**Sodium/potassium-transporting ATPase subunit beta (ATP1B3) in Chlorocebus sabaeus**

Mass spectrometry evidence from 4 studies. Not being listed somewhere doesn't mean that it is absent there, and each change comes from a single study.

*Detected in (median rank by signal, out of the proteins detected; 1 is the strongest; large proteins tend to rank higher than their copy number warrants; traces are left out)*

COS-7 cells; no. 550 of 7900 (1 study)
Vero E6 cells; no. 970 of 5100 (2 studies, 930 to 1000)
Vero E6 cells (Chlorocebus sabaeus with Severe acute respiratory syndrome coronavirus 2); no. 1100 of 4400 (3 studies, 880 to 2600)